PI 37:4

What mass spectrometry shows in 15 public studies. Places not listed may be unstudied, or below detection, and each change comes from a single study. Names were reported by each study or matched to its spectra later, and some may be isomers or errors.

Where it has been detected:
* blood plasma (Mus musculus) | 3 studies
* sciatic nerve (Mus musculus) | 3 studies
* heart (Mus musculus) | 3 studies
* kidney (Mus musculus) | 2 studies
* whole body (Haemonchus contortus) | 1 study
* blood plasma (Homo sapiens) | 1 study
* blood serum (Homo sapiens) | 1 study
* adrenal gland (Mus musculus) | 1 study
* brain (Mus musculus) | 1 study
* brown adipose tissue (Mus musculus) | 1 study
* ear skin (Mus musculus) | 1 study
* liver (Mus musculus) | 1 study
* small intestine (Mus musculus) | 1 study
* testis (Mus musculus) | 1 study
* white adipose tissue (Mus musculus) | 1 study
* retina (Mus musculus) | 1 study
* dorsal root ganglion (Mus musculus) | 1 study
* cerebral cortex (Mus musculus) | 1 study
* cerebellum (Mus musculus) | 1 study
* hippocampus (Mus musculus) | 1 study
* hypothalamus (Mus musculus) | 1 study
* medulla (Mus musculus) | 1 study
* midbrain (Mus musculus) | 1 study
* olfactory bulb (Mus musculus) | 1 study
* pons (Mus musculus) | 1 study
* thalamus (Mus musculus) | 1 study
* basal ganglia (Mus musculus) | 1 study
* blood serum (Mus musculus) | 1 study
* blood plasma (Rattus norvegicus) | 1 study

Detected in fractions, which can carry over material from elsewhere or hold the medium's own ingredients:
* skeletal muscle, mitochondria (Mus musculus) | 1 study

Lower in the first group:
* ear skin of 8-10 week old male C57BL/6J mice | Fads2 knockout vs wild type | 2.1× (n=3)
* heart of 75-day-old mice | high fat diet vs control diet, in CHCHD10 S55L heterozygous mice | 1.6× (n=8)
* small intestine of 8-10 week old male C57BL/6J mice | Fads2 knockout vs wild type | 2.8× (n=3)